Sus scrofa XP_003128384.1 (BAG family molecular chaperone regulator 2 isoform X1)

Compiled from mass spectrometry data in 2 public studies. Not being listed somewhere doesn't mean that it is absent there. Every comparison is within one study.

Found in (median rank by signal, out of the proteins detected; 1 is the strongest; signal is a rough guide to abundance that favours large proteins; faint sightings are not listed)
- skeletal muscle | no. 930 of 1800 (2 studies, 920 to 940)
- skeletal muscle (thigh) | no. 990 of 1700 (1 study)
- skeletal muscle (upper arm) | no. 1000 of 1600 (1 study)